Oryza sativa RAN2 GTP-binding nuclear protein Ran-2

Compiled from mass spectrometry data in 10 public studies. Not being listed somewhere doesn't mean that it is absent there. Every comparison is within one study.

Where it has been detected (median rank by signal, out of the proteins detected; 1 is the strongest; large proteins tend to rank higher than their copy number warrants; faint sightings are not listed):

cultured cells  rank 41 of 1900 (1 study)
seed  rank 91 of 6000 (1 study)
leaf  rank 140 of 6200 (7 studies, 65 to 3100)
shoot (Oryza sativa with Rhizoctonia solani)  rank 130 of 4300 (1 study)
shoot  rank 140 of 4300 (1 study)
seedling  rank 140 of 4200 (1 study)
leaf (Oryza sativa with Magnaporthe oryzae)  rank 190 of 2300 (1 study)
leaf (Oryza sativa with Schizotetranychus oryzae)  rank 210 of 510 (1 study)

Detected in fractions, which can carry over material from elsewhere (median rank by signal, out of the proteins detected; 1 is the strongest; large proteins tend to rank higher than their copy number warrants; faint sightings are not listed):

shoot, extracellular vesicles  rank 380 of 3900 (1 study)
shoot, extracellular vesicles (Oryza sativa with Rhizoctonia solani)  rank 410 of 3300 (1 study)

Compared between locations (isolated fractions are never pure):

seed vs leaf [Oryza sativa]: 1.7-fold higher (n=3)